Pcgf2 (Polycomb group RING finger protein 2), Mus musculus

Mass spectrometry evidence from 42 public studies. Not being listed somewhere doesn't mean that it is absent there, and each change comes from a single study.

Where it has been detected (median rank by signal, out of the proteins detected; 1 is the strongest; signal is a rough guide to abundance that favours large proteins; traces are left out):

- pluripotent stem cells — no. 3000 of 7000 (1 study)
- neocortex — no. 2700 of 5100 (1 study)
- hepatoma cells — no. 3600 of 8600 (1 study)
- ovary — no. 3700 of 7900 (1 study)
- B16 cells — no. 3400 of 5600 (1 study)
- head — no. 3500 of 5800 (1 study)
- embryonic stem cells — no. 3300 of 5300 (10 studies, middle half 3000 to 3600)
- embryo head — no. 4100 of 7400 (1 study)
- somites — no. 4200 of 7500 (1 study)
- gastruloids — no. 3400 of 5000 (1 study)
- embryonic fibroblasts — no. 4100 of 6800 (3 studies, 3700 to 4500)
- LLC cells — no. 3700 of 5500 (1 study)
- embryo — no. 3800 of 5700 (1 study)
- ML-1 cells — no. 4300 of 7000 (1 study)
- colon — no. 5000 of 9400 (2 studies, 4600 to 5400)
- posterior presomitic mesoderm — no. 4400 of 7400 (1 study)
- cardiac outflow tract — no. 4100 of 6200 (1 study)
- hematopoietic progenitor cells — no. 4200 of 6600 (1 study)
- anterior presomitic mesoderm — no. 4600 of 7500 (1 study)
- cortical neurons — no. 5100 of 8600 (1 study)
- cerebral cortex — no. 5200 of 8600 (1 study)
- kidney — no. 6300 of 11000 (1 study)
- thoracic aorta — no. 5500 of 7900 (1 study)
- fibroblasts — no. 5500 of 7900 (1 study)
- brain — no. 6600 of 9900 (1 study)

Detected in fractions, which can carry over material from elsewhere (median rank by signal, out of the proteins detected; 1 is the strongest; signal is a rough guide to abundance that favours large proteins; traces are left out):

- brain, pericentric heterochromatin — no. 820 of 2800 (1 study)
- embryonic stem cells, nucleus — no. 1200 of 4900 (2 studies, 460 to 1900)
- C2C12 cells, nucleus — no. 1600 of 5800 (1 study)
- embryonic stem cells, chromatin — no. 1900 of 7900 (1 study)

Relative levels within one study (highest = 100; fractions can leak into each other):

- fractions of neural stem cells: nucleus 100, whole 31, cytosol 18

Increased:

- FOXK1 overexpression vs empty vector, non-stimulated — primary CD4+ T cells from mice transduced with a Foxk1 vector vs primary CD4+ T cells from mice transduced with an empty vector — 1.5× (n=4)
- 96 h vs 0 h — mouse embryonic stem cell-derived gastruloids — 1.7× (n=3)
- 120 h vs 0 h — mouse embryonic stem cell-derived gastruloids — 1.8× (n=3)
- Lrrc58 siRNA B vs scramble siRNA — primary hepatocytes isolated from mouse liver, cultured — 1.6× (n=5)

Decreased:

- 4 weeks vs 1 week of age — brain of C57BL/6J mice — 3.8× (n=9)
- Elp3 knockout vs control, both with 50 nM rapamycin — mouse EPP2 pancreatic cancer cells with doxycycline-induced Cas9 — 1.8× (n=5)
- 50 nM rapamycin (40 h) vs DMSO in Elp3 knockout cells — mouse EPP2 pancreatic cancer cells with doxycycline-induced Cas9 — 1.7× (n=5)

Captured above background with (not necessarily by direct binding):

- Flag-SUZ12-L pull-down vs untagged Suz12 knockout — anti-FLAG pull-downs from nuclear extracts of mouse embryonic stem cells — quantified only in SUZ12-L rescue (n=3)
- Flag-SUZ12-S pull-down vs untagged Suz12 knockout — anti-FLAG pull-downs from nuclear extracts of mouse embryonic stem cells — quantified only in SUZ12-S rescue (n=3)

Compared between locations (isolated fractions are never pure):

- kidney vs brain — Mus musculus — 1.5× lower (n=2)
- liver vs brain — Mus musculus — 2.7× lower (n=2)
- nucleus vs whole cell input — mouse neural stem cells — 3.2× higher (n=4)
- nucleus vs cytosol — mouse neural stem cells — 4.9× higher (n=4)